**PS 41:6**

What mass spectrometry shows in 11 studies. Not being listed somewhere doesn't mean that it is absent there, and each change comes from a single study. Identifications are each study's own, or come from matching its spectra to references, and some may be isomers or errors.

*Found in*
kidney (Mus musculus); 2 studies
basal ganglia (Mus musculus); 2 studies
cerebellum (Mus musculus); 2 studies
cerebral cortex (Mus musculus); 2 studies
hippocampus (Mus musculus); 2 studies
hypothalamus (Mus musculus); 2 studies
medulla (Mus musculus); 2 studies
midbrain (Mus musculus); 2 studies
olfactory bulb (Mus musculus); 2 studies
pons (Mus musculus); 2 studies
thalamus (Mus musculus); 2 studies
prostate (Homo sapiens); 1 study
frontal cortex (Homo sapiens); 1 study
adrenal gland (Mus musculus); 1 study
brain (Mus musculus); 1 study
brown adipose tissue (Mus musculus); 1 study
liver (Mus musculus); 1 study
skeletal muscle (Mus musculus); 1 study
white adipose tissue (Mus musculus); 1 study
blood plasma (Mus musculus); 1 study
retina (Mus musculus); 1 study
sciatic nerve (Mus musculus); 1 study
heart (Mus musculus); 1 study
colon (Rattus norvegicus); 1 study
intestinal neoplasm (Rattus norvegicus); 1 study

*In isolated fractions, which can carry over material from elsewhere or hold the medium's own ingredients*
frontal cortex, extracellular vesicles (Homo sapiens); 1 study
gastrocnemius muscle, mitochondria (Rattus norvegicus); 1 study

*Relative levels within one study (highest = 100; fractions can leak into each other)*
Mus musculus: basal ganglia 100, midbrain 92, olfactory bulb 86, hypothalamus 80, down to cerebellum 14

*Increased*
cerebral cortex of male and female C57BL/6NCrl mice | 16 weeks vs 3 weeks old | 1.7x (n=16)
colon of rats | fish oil vs control | 2.7x (n=3)

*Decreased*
heart of 75-day-old mice | high fat diet vs control diet, in CHCHD10 S55L heterozygous mice | 2.1x (n=8)
heart of 75-day-old mice | high fat diet vs control diet, in wild-type mice | 2.4x (n=8)
retina of mice | db/db diabetic vs db/m control | 1.6x (n=10)
left supraspinatus muscle of rats | 10 days after rotator cuff tear vs before tear | 1.6x (n=5)
left supraspinatus muscle of rats | 30 days after rotator cuff tear vs before tear | 1.9x (n=5)

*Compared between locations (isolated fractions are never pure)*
Mus musculus | cerebellum vs cerebral cortex, both 16 weeks old | 1.7x lower (n=16)
brain regions of 92-week-old wild-type C57BL/6N mice | cerebellum vs cerebral cortex | 3.5x lower (n=16)